**Rattus norvegicus Activating transcription factor 7 interacting protein (Atf7ip)**

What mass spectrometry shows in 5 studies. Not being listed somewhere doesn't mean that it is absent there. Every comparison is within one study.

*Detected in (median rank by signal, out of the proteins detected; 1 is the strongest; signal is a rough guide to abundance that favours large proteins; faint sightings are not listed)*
heart primordium; no. 2400 of 7200 (1 study)
thymus; no. 2000 of 3800 (1 study)
primitive heart tube; no. 3200 of 7100 (1 study)
INS-1E cells; no. 5700 of 10000 (1 study)

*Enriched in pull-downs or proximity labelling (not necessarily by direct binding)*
AKAP2 immunoprecipitation vs control IgG — anti-AKAP2 immunoprecipitations from primary rat cardiac fibroblasts — quantified only in AKAP2 IP (n=3)

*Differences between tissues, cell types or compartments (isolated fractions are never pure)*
cytoplasm vs total lysate — Rattus norvegicus INS-1E cells — 1.8x lower (n=3)

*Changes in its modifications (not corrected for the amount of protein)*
S446 phosphorylation (D3ZS88): myocardial hypertrophy and fibrosis model vs control — rat cardiac cells in an in vitro model of myocardial hypertrophy and fibrosis — 1.6x higher (n=3)